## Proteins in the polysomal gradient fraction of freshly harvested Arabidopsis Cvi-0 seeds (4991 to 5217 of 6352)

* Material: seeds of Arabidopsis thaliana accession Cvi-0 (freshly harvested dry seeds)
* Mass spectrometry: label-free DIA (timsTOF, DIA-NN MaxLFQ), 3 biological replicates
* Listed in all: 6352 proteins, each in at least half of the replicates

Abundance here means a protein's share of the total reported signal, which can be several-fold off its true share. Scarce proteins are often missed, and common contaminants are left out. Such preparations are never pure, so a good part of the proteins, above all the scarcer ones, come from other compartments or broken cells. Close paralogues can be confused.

4991. RUS6 – Protein root UVB sensitive 6 — 8.1 ppm, seen in 2 of 3
4992. GTG2 – GPCR-type G protein 2 — 8.1 ppm, annotated in: cell membrane and Golgi
4993. LIP2 – Triacylglycerol lipase 2 — 8 ppm, seen in 2 of 3, annotated in: secreted
4994. MSSP1 – Monosaccharide-sensing protein 1 — 8 ppm, seen in 2 of 3, annotated in: vacuole
4995. At1g55980 – FAD/NAD(P)-binding oxidoreductase family protein — 8 ppm, seen in 2 of 3
4996. ARP6 – Actin-related protein 6 — 8 ppm, annotated in: nucleus and cytoplasm
4997. SQD1 – UDP-sulfoquinovose synthase, chloroplastic — 8 ppm, annotated in: plastid and chloroplast
4998. FACT – Fatty alcohol:caffeoyl-CoA acyltransferase — 8 ppm
4999. CENH3 – Histone H3-like centromeric protein CENH3 — 8 ppm, seen in 2 of 3, annotated in: chromosome and centromere
5000. AHB1 – Anaerobic nitrite reductase AHB1 — 8 ppm, seen in 2 of 3, annotated in: cytoplasm and nucleus
5001. At4g09750 – NAD(P)-binding Rossmann-fold superfamily protein — 8 ppm, seen in 2 of 3
5002. At5g17000 – 2-alkenal reductase [NAD(P)(+)] — 8 ppm, seen in 2 of 3
5003. GB1 – At5g52210 — 8 ppm, seen in 2 of 3
5004. CTEXP – Kinase family with ARM repeat domain-containing protein — 8 ppm
5005. HAL3A – Phosphopantothenoylcysteine decarboxylase — 8 ppm, seen in 2 of 3
5006. GRXS15 – Monothiol glutaredoxin-S15, mitochondrial — 8 ppm, annotated in: mitochondrion
5007. At5g05210 – AT5g05210/K2A11_8 — 8 ppm
5008. PUR2 – Phosphoribosylamine--glycine ligase, chloroplastic — 8 ppm, annotated in: plastid and chloroplast
5009. LOX1 – Linoleate 9S-lipoxygenase 1 — 8 ppm, annotated in: cytoplasm
5010. NIT4 – Bifunctional nitrilase/nitrile hydratase NIT4 — 7.9 ppm, seen in 2 of 3, annotated in: cell membrane
5011. At1g22520 – MICOS complex subunit Mic10-like protein (DUF543) — 7.9 ppm
5012. IRE1B – Serine/threonine-protein kinase/endoribonuclease IRE1b — 7.9 ppm, annotated in: endoplasmic reticulum
5013. GAUT11 – Hexosyltransferase GAUT11 — 7.9 ppm, annotated in: Golgi
5014. GALT6 – Hydroxyproline O-galactosyltransferase GALT6 — 7.9 ppm, annotated in: Golgi
5015. TOM20-3 – Mitochondrial import receptor subunit TOM20-3 — 7.9 ppm, seen in 2 of 3, annotated in: mitochondrion
5016. AMY3 – Alpha-amylase 3, chloroplastic — 7.9 ppm, annotated in: plastid and chloroplast
5017. TEB – Protein TEEBE — 7.9 ppm, seen in 2 of 3, annotated in: secreted and cell wall
5018. SDJ2 – Chaperone DnaJ-domain superfamily protein — 7.9 ppm, seen in 2 of 3
5019. At3g58130 – N-acetylglucosaminylphosphatidylinositol deacetylase — 7.9 ppm, seen in 2 of 3
5020. SRC2 – Protein SRC2 homolog — 7.9 ppm, annotated in: endoplasmic reticulum and protein storage vacuole membrane
5021. At3g05100 – S-adenosyl-L-methionine-dependent methyltransferases superfamily protein — 7.9 ppm, seen in 2 of 3
5022. NOC2 – Nucleolar complex-associated protein 2 — 7.9 ppm, seen in 2 of 3, annotated in: nucleus and nucleolus
5023. At3g28760 – 3-dehydroquinate synthase — 7.9 ppm
5024. At1g16650 – S-adenosyl-L-methionine-dependent methyltransferases superfamily protein — 7.9 ppm
5025. OCT7 – Organic cation/carnitine transporter 7 — 7.9 ppm, annotated in: membrane
5026. STN8 – Serine/threonine-protein kinase STN8, chloroplastic — 7.9 ppm, annotated in: plastid and chloroplast
5027. At3g12640 – RNA binding (RRM/RBD/RNP motifs) family protein — 7.9 ppm
5028. At4g23050 – non-specific serine/threonine protein kinase — 7.8 ppm
5029. At4g08350 – Putative transcription elongation factor SPT5 homolog 1 — 7.8 ppm, annotated in: nucleus
5030. At2g39725 – Expressed protein — 7.8 ppm, seen in 2 of 3
5031. AMP1 – Probable glutamate carboxypeptidase AMP1 — 7.8 ppm, annotated in: endoplasmic reticulum
5032. B'BETA – Serine/threonine protein phosphatase 2A 57 kDa regulatory subunit B' beta isoform — 7.8 ppm, annotated in: nucleus and cytoplasm
5033. At4g20820 – Berberine bridge enzyme-like 18 — 7.8 ppm, seen in 2 of 3, annotated in: secreted and cell wall
5034. At1g32360 – Zinc finger CCCH domain-containing protein 12 — 7.8 ppm
5035. PDE331 – Expressed protein — 7.8 ppm, seen in 2 of 3
5036. At4g22000 – At4g22000 — 7.8 ppm, seen in 2 of 3
5037. MIRO2 – Mitochondrial Rho GTPase 2 — 7.8 ppm, seen in 2 of 3, annotated in: mitochondrion
5038. DL3935W – Uveal autoantigen with coiled-coil/ankyrin — 7.8 ppm, seen in 2 of 3
5039. At4g04670 – tRNA wybutosine-synthesizing protein 2/3/4 — 7.8 ppm, seen in 2 of 3
5040. P4H1 – Prolyl 4-hydroxylase 1 — 7.8 ppm, annotated in: endoplasmic reticulum
5041. AT1G53040.1 – Putative tRNA (Met) cytidine acetyltransferase — 7.8 ppm
5042. At2g22795 – Uncharacterized protein — 7.8 ppm
5043. GAMT1 – Gibberellic acid methyltransferase 1 — 7.7 ppm, seen in 2 of 3
5044. GET3C – ATPase GET3C — 7.7 ppm, annotated in: mitochondrion
5045. At5g36290 – GDT1-like protein 3 — 7.7 ppm, seen in 2 of 3, annotated in: membrane
5046. PNSL5 – Photosynthetic NDH subunit of lumenal location 5, chloroplastic — 7.7 ppm, seen in 2 of 3, annotated in: plastid and chloroplast
5047. At5g19950 – AT5G19950 protein — 7.7 ppm
5048. RBGD1 – RNA-binding (RRM/RBD/RNP motifs) family protein — 7.7 ppm
5049. SPS2 – Solanesyl diphosphate synthase 2, chloroplastic — 7.7 ppm, seen in 2 of 3, annotated in: plastid and chloroplast
5050. At1g19710 – At1g19710 — 7.7 ppm, seen in 2 of 3
5051. At5g27410 – Branched-chain-amino-acid aminotransferase-like protein 2 — 7.7 ppm
5052. MYN8.5 – LOW protein: zinc finger CCCH domain protein — 7.7 ppm, seen in 2 of 3
5053. At4g10360 – AT4G10360 protein — 7.7 ppm, seen in 2 of 3
5054. At1g01930 – F22M8.6 protein — 7.7 ppm, seen in 2 of 3
5055. At4g08960 – Serine/threonine-protein phosphatase 2A activator — 7.7 ppm, seen in 2 of 3
5056. CTPS3 – CTP synthase — 7.7 ppm, seen in 2 of 3
5057. OXR3 – Similarity to unknown protein — 7.7 ppm, seen in 2 of 3
5058. SPPL3 – Signal peptide peptidase-like 3 — 7.7 ppm, seen in 2 of 3, annotated in: endosome membrane
5059. CAMTA3 – Calmodulin-binding transcription activator 3 — 7.7 ppm, annotated in: nucleus
5060. At1g48660 – Auxin-responsive GH3 family protein — 7.6 ppm
5061. PAT07 – Probable protein S-acyltransferase 7 — 7.6 ppm, seen in 2 of 3, annotated in: cell membrane
5062. At5g03905 – Iron-sulfur assembly protein IscA-like 2, mitochondrial — 7.6 ppm, seen in 2 of 3, annotated in: mitochondrion
5063. CHER1 – Choline transporter protein 1 — 7.6 ppm, seen in 2 of 3, annotated in: early endosome membrane and Golgi
5064. MINE1 – Cell division topological specificity factor homolog, chloroplastic — 7.6 ppm, annotated in: plastid and chloroplast
5065. CER26 – Protein ECERIFERUM 26 — 7.6 ppm, seen in 2 of 3, annotated in: cytoplasm and cytosol
5066. NIFU4 – NifU-like protein 4, mitochondrial — 7.6 ppm, seen in 2 of 3, annotated in: mitochondrion
5067. VLN5 – Villin-5 — 7.6 ppm, seen in 2 of 3, annotated in: cytoplasm and cytoskeleton
5068. At3g04150 – Putative germin-like protein subfamily 1 member 2 — 7.6 ppm, annotated in: secreted and extracellular space
5069. At1g30130 – AT1G30130 protein — 7.6 ppm
5070. SCC4 – Sister chromatid cohesion protein SCC4 — 7.6 ppm, seen in 2 of 3, annotated in: nucleus and cytoplasm
5071. PUX8 – Plant UBX domain-containing protein 8 — 7.6 ppm
5072. GCL2 – LanC-like protein GCL2 — 7.6 ppm, seen in 2 of 3
5073. PNP2 – Polyribonucleotide nucleotidyltransferase 2, mitochondrial — 7.6 ppm, annotated in: mitochondrion
5074. PUMPKIN – UMP kinase — 7.6 ppm
5075. At1g74320 – Probable choline kinase 2 — 7.6 ppm
5076. DNAJ – At2g20560/T13C7.15 — 7.6 ppm
5077. At1g28030 – 2-oxoglutarate (2OG) and Fe(II)-dependent oxygenase superfamily protein — 7.5 ppm, seen in 2 of 3
5078. GASA10 – Gibberellin-regulated protein 10 — 7.5 ppm, seen in 2 of 3, annotated in: secreted
5079. SR – Serine racemase — 7.5 ppm, seen in 2 of 3
5080. STY46 – Serine/threonine-protein kinase STY46 — 7.5 ppm, seen in 2 of 3, annotated in: cytoplasm and cytosol
5081. VLN1 – Villin-1 — 7.5 ppm, annotated in: cytoplasm and cytoskeleton
5082. At5g49980 – Transport inhibitor response 1-like protein — 7.5 ppm, seen in 2 of 3, annotated in: nucleus
5083. ycf3 – Photosystem I assembly protein Ycf3 — 7.5 ppm, seen in 2 of 3, annotated in: plastid and chloroplast
5084. CBP60C – Calmodulin-binding protein 60 C — 7.5 ppm, seen in 2 of 3, annotated in: nucleus
5085. GAUT10 – Probable galacturonosyltransferase 10 — 7.5 ppm, seen in 2 of 3, annotated in: Golgi
5086. LAMP1 – Probable glutamate carboxypeptidase LAMP1 — 7.5 ppm, annotated in: endoplasmic reticulum
5087. AHL25 – AT-hook motif nuclear-localized protein 25 — 7.5 ppm, seen in 2 of 3, annotated in: nucleus
5088. FIM2 – Fimbrin-2 — 7.5 ppm, seen in 2 of 3, annotated in: cytoplasm and cytoskeleton
5089. At1g63420 – Glycosyltransferase — 7.5 ppm, seen in 2 of 3
5090. At2g36290 – Alpha/beta-Hydrolases superfamily protein — 7.5 ppm
5091. At1g22660 – Polynucleotide adenylyltransferase family protein — 7.5 ppm, seen in 2 of 3
5092. CYP81K1 – Cytochrome P450, family 81, subfamily K, polypeptide 1 — 7.4 ppm, seen in 2 of 3
5093. T16K5.230 – Glycosyl hydrolase family protein 43 — 7.4 ppm
5094. CLPX2 – CLP protease regulatory subunit CLPX2, mitochondrial — 7.4 ppm, annotated in: mitochondrion
5095. At2g03140 – Alpha/beta-Hydrolases superfamily protein — 7.4 ppm
5096. At1g55890 – Small ribosomal subunit protein mS78 (rPPR3a) — 7.4 ppm, annotated in: mitochondrion
5097. At1g22970 – At1g22970/F19G10_8 — 7.4 ppm
5098. PDK – [Pyruvate dehydrogenase (acetyl-transferring)] kinase, mitochondrial — 7.4 ppm, seen in 2 of 3, annotated in: mitochondrion
5099. At3g15360 – Thioredoxin M4, chloroplastic — 7.4 ppm, seen in 2 of 3, annotated in: plastid and chloroplast
5100. RD29A – Low-temperature-induced 78 kDa protein — 7.4 ppm, seen in 2 of 3, annotated in: cytoplasm
5101. At1g35660 – Erythroid differentiation factor-like protein — 7.4 ppm
5102. MAPDA – N6-mAMP deaminase — 7.4 ppm, annotated in: cytoplasm and cytosol
5103. MPA22.7 – At5g37530 — 7.4 ppm
5104. GGT2 – Glutathione hydrolase 2 — 7.4 ppm, annotated in: secreted and extracellular space
5105. LRS1 – AT3g05090/T12H1_5 — 7.4 ppm, seen in 2 of 3
5106. BSK7 – Serine/threonine-protein kinase BSK7 — 7.4 ppm, seen in 2 of 3, annotated in: cell membrane
5107. At1g50140 – P-loop containing nucleoside triphosphate hydrolases superfamily protein — 7.4 ppm
5108. UGT73C3 – UDP-glycosyltransferase 73C3 — 7.4 ppm, seen in 2 of 3
5109. At4g28400/PPC3-1.2 – Probable protein phosphatase 2C 58 — 7.4 ppm, seen in 2 of 3
5110. At4g17085 – Membrane lipoprotein — 7.3 ppm, seen in 2 of 3
5111. At1g31850 – Probable methyltransferase PMT20 — 7.3 ppm, seen in 2 of 3, annotated in: Golgi
5112. At5g25520 – SPOC domain / Transcription elongation factor S-II protein — 7.3 ppm, seen in 2 of 3
5113. AIG2C – Protein AIG2 C — 7.3 ppm, seen in 2 of 3
5114. ABCI12 – Protein ABCI12, chloroplastic — 7.3 ppm, seen in 2 of 3, annotated in: plastid and chloroplast
5115. rpoC1 – DNA-directed RNA polymerase subunit beta' — 7.3 ppm, annotated in: plastid and chloroplast
5116. CSLG3 – Cellulose synthase-like protein G3 — 7.3 ppm, seen in 2 of 3, annotated in: Golgi
5117. S2P – Membrane-bound transcription factor site-2 protease homolog — 7.3 ppm, seen in 2 of 3, annotated in: Golgi
5118. At1g50020 – F2J10.10 protein — 7.3 ppm
5119. At1g10580 – Pre-mRNA-processing factor 17 — 7.3 ppm
5120. LCYB – Lycopene beta/epsilon cyclase protein — 7.3 ppm, seen in 2 of 3
5121. KCS9 – 3-ketoacyl-CoA synthase 9 — 7.3 ppm, annotated in: endoplasmic reticulum
5122. TMS – Transducin family protein / WD-40 repeat family protein — 7.3 ppm
5123. EREX – PX domain-containing protein EREX — 7.3 ppm, annotated in: cytoplasm and cytosol
5124. ATG3 – Autophagy-related protein 3 — 7.3 ppm, seen in 2 of 3, annotated in: cytoplasm
5125. At1g21580 – Uncharacterized protein At1g21580 — 7.3 ppm, seen in 2 of 3
5126. RABA1G – Ras-related protein RABA1g — 7.3 ppm, seen in 2 of 3, annotated in: cell membrane
5127. RID2 – 18S rRNA (guanine-N(7))-methyltransferase RID2 — 7.3 ppm, seen in 2 of 3, annotated in: nucleus and nucleoplasm
5128. LECRK82 – L-type lectin-domain containing receptor kinase VIII.2 — 7.3 ppm, seen in 2 of 3, annotated in: cell membrane
5129. At4g24810 – Protein kinase superfamily protein — 7.3 ppm, seen in 2 of 3
5130. ARP3 – Actin-related protein 3 — 7.2 ppm, annotated in: cytoplasm and cytoskeleton
5131. GULLO6/GULLO2 – Probable L-gulonolactone oxidase 6 — 7.2 ppm, seen in 2 of 3
5132. YY1 – Zinc finger transcription factor YY1 — 7.2 ppm, seen in 2 of 3, annotated in: nucleus
5133. At1g01730 – T1N6.14 protein — 7.2 ppm
5134. TIM21 – Probable mitochondrial import inner membrane translocase subunit TIM21 — 7.2 ppm, seen in 2 of 3, annotated in: mitochondrion
5135. RSH1 – Putative GTP diphosphokinase RSH1, chloroplastic — 7.2 ppm, annotated in: plastid and chloroplast
5136. AKR2A – Ankyrin repeat domain-containing protein 2A — 7.2 ppm, annotated in: cytoplasm and nucleus
5137. At5g50840 – Alpha-taxilin-like protein — 7.2 ppm
5138. At1g11940 – Core-2/I-branching beta-1,6-N-acetylglucosaminyltransferase family protein — 7.2 ppm
5139. HIL1 – Triglyceride lipase — 7.2 ppm
5140. POB1 – BTB/POZ domain-containing protein POB1 — 7.2 ppm
5141. RPS19 – Small ribosomal subunit protein uS19m — 7.2 ppm, seen in 2 of 3, annotated in: mitochondrion
5142. At5g06050 – Probable methyltransferase PMT12 — 7.2 ppm, annotated in: Golgi
5143. HMG1 – 3-hydroxy-3-methylglutaryl-coenzyme A reductase 1 — 7.1 ppm, seen in 2 of 3, annotated in: endoplasmic reticulum
5144. AUXILIN-LIKE3 – At1g21660 — 7.1 ppm, seen in 2 of 3
5145. At2g36300 – Protein YIP — 7.1 ppm, seen in 2 of 3
5146. ML5 – Protein MEI2-like 5 — 7.1 ppm
5147. At5g16940 – Carbon-sulfur lyase — 7.1 ppm, seen in 2 of 3
5148. MEM1 – C3HC zinc finger-like protein — 7.1 ppm
5149. PLM – Protein PHLOEM UNLOADING MODULATOR — 7.1 ppm, seen in 2 of 3, annotated in: membrane
5150. NFD4 – Protein NUCLEAR FUSION DEFECTIVE 4 — 7.1 ppm, annotated in: membrane
5151. ALB3L3 – ALBINO3-like protein 3, mitochondrial — 7.1 ppm, annotated in: mitochondrion
5152. At1g66530 – Arginine--tRNA ligase, cytoplasmic — 7.1 ppm, seen in 2 of 3, annotated in: cytoplasm and cytosol
5153. MTR4 – DExH-box ATP-dependent RNA helicase DExH9 — 7.1 ppm, annotated in: nucleus and nucleolus
5154. OFUT35 – O-fucosyltransferase 35 — 7.1 ppm, annotated in: membrane
5155. RIBA1 – Bifunctional riboflavin biosynthesis protein RIBA 1, chloroplastic — 7.1 ppm, annotated in: plastid and chloroplast
5156. JMJ25 – Lysine-specific demethylase JMJ25 — 7.1 ppm, seen in 2 of 3, annotated in: nucleus
5157. RIBA2 – Monofunctional riboflavin biosynthesis protein RIBA 2, chloroplastic — 7.1 ppm, seen in 2 of 3, annotated in: plastid and chloroplast
5158. GPDHC1 – Glycerol-3-phosphate dehydrogenase [NAD(+)] GPDHC1, cytosolic — 7.1 ppm, annotated in: cytoplasm and cytosol
5159. At1g51560 – Pyridoxamine 5'-phosphate oxidase family protein — 7.1 ppm
5160. ALPHA-ADR – AP-2 complex subunit alpha-1 — 7 ppm, seen in 2 of 3, annotated in: membrane and coated pit
5161. SCL1 – Scarecrow-like protein 1 — 7 ppm, seen in 2 of 3, annotated in: nucleus
5162. PYR1 – Abscisic acid receptor PYR1 — 7 ppm, seen in 2 of 3, annotated in: cytoplasm and cytosol
5163. NADK2 – NAD kinase 2, chloroplastic — 7 ppm, annotated in: plastid and chloroplast
5164. SMAX1 – Protein SUPPRESSOR OF MAX2 1 — 7 ppm, seen in 2 of 3
5165. IMPA6 – Importin subunit alpha-6 — 7 ppm, seen in 2 of 3, annotated in: nucleus
5166. F26K24.17 – F26K24.17 protein — 7 ppm
5167. MTERF31 – At1g62110 — 7 ppm, seen in 2 of 3
5168. BAG4 – BAG family molecular chaperone regulator 4 — 7 ppm
5169. At1g74290 – Alpha/beta-Hydrolases superfamily protein — 7 ppm, seen in 2 of 3
5170. JMJ24 – E3 ubiquitin-protein ligase JMJ24 — 7 ppm, annotated in: nucleus
5171. DNK – At1g72040 — 7 ppm
5172. EGY1 – Probable zinc metalloprotease EGY1, chloroplastic — 7 ppm, seen in 2 of 3, annotated in: plastid and chloroplast
5173. ACA1 – Calcium-transporting ATPase 1 — 7 ppm, annotated in: plastid and chloroplast
5174. CHR10 – Probable helicase CHR10 — 7 ppm, seen in 2 of 3, annotated in: nucleus
5175. LACS2 – Long chain acyl-CoA synthetase 2 — 6.9 ppm, seen in 2 of 3, annotated in: endoplasmic reticulum
5176. LSMT-L – [Fructose-bisphosphate aldolase]-lysine N-methyltransferase, chloroplastic — 6.9 ppm, seen in 2 of 3, annotated in: plastid and chloroplast
5177. DL4410C – 2-oxoglutarate (2OG) and Fe(II)-dependent oxygenase superfamily protein — 6.9 ppm, seen in 2 of 3
5178. PMP – AT3g24160/MUJ8_16 — 6.9 ppm
5179. SFC1 – Mitochondrial succinate-fumarate transporter 1 — 6.9 ppm, seen in 2 of 3, annotated in: mitochondrion
5180. NCS6 – Cytoplasmic tRNA 2-thiolation protein 1 — 6.9 ppm, seen in 2 of 3, annotated in: cytoplasm
5181. NUDT15 – Nudix hydrolase 15, mitochondrial — 6.9 ppm, seen in 2 of 3, annotated in: mitochondrion
5182. PEX16 – Peroxisome biogenesis protein 16 — 6.9 ppm, seen in 2 of 3, annotated in: peroxisome and endoplasmic reticulum
5183. U2AF35A – Splicing factor U2af small subunit A — 6.9 ppm, seen in 2 of 3, annotated in: nucleus
5184. F13I12.50 – At3g47000 — 6.9 ppm, seen in 2 of 3
5185. PTAC12 – Protein PLASTID TRANSCRIPTIONALLY ACTIVE 12, chloroplastic — 6.9 ppm, seen in 2 of 3, annotated in: plastid and chloroplast
5186. AHA5 – ATPase 5, plasma membrane-type — 6.9 ppm, seen in 2 of 3, annotated in: membrane
5187. At4g24290 – MACPF domain-containing protein At4g24290 — 6.9 ppm
5188. MAP65-1 – 65-kDa microtubule-associated protein 1 — 6.9 ppm, annotated in: nucleus and cytoplasm
5189. NF-YC11 – At3g12480/MQC3.32 — 6.9 ppm, seen in 2 of 3
5190. ATG2 – Autophagy-related protein 2 — 6.9 ppm, annotated in: preautophagosomal structure membrane and endoplasmic reticulum
5191. At1g06900 – Nardilysin-like — 6.9 ppm
5192. MWD22.9 – Gb|AAD46013.1 — 6.8 ppm, seen in 2 of 3
5193. SCPL34 – Serine carboxypeptidase-like 34 — 6.8 ppm, seen in 2 of 3, annotated in: secreted
5194. UBN1 – Ubinuclein-1 — 6.8 ppm, seen in 2 of 3, annotated in: nucleus and nucleolus
5195. At4g30150 – Urb2/Npa2 family protein — 6.8 ppm
5196. At1g48970 – Translation initiation factor eIF2B subunit delta — 6.8 ppm, seen in 2 of 3
5197. PUB14 – U-box domain-containing protein 14 — 6.8 ppm, seen in 2 of 3
5198. CYTC-1/CYTC-2 – Cytochrome c-1 — 6.8 ppm, annotated in: mitochondrion
5199. PPME1 – Pectinesterase PPME1 — 6.8 ppm, seen in 2 of 3, annotated in: endoplasmic reticulum and Golgi
5200. CRWN3 – Protein CROWDED NUCLEI 3 — 6.8 ppm, annotated in: nucleus and nucleoplasm
5201. At5g06660 – Calcium load-activated calcium channel — 6.8 ppm, seen in 2 of 3
5202. PPRT1 – Transmembrane Fragile-X-F-associated protein — 6.8 ppm
5203. FBL4 – F-box/LRR-repeat protein 4 — 6.8 ppm, seen in 2 of 3
5204. At1g26520 – At1g26520 — 6.8 ppm
5205. XYN5 – Endo-1,4-beta-xylanase 5 — 6.8 ppm, seen in 2 of 3
5206. E2FB – Transcription factor E2FB — 6.8 ppm, seen in 2 of 3, annotated in: cytoplasm and nucleus
5207. At5g11730 – At5g11730 — 6.8 ppm, seen in 2 of 3
5208. At5g08500 – Cleft lip and palate associated transmembrane protein-like — 6.8 ppm
5209. CYS5 – Cysteine proteinase inhibitor 5 — 6.8 ppm, seen in 2 of 3, annotated in: secreted
5210. At3g58640 – non-specific serine/threonine protein kinase — 6.8 ppm, seen in 2 of 3
5211. rpl33 – Large ribosomal subunit protein bL33c — 6.8 ppm, seen in 2 of 3, annotated in: plastid and chloroplast
5212. APK3 – Adenylyl-sulfate kinase 3 — 6.8 ppm, seen in 2 of 3, annotated in: cytoplasm and cytosol
5213. PHB4 – Prohibitin-4, mitochondrial — 6.8 ppm, seen in 2 of 3, annotated in: mitochondrion
5214. STL1 – Probable glycosyltransferase STELLO1 — 6.8 ppm, annotated in: Golgi
5215. SPL14 – Squamosa promoter-binding-like protein 14 — 6.8 ppm, annotated in: nucleus and cytoplasm
5216. RABE1E – Ras-related protein RABE1e — 6.7 ppm, seen in 2 of 3, annotated in: Golgi and cell membrane
5217. YUP8H12R.20 – ARM repeat superfamily protein — 6.7 ppm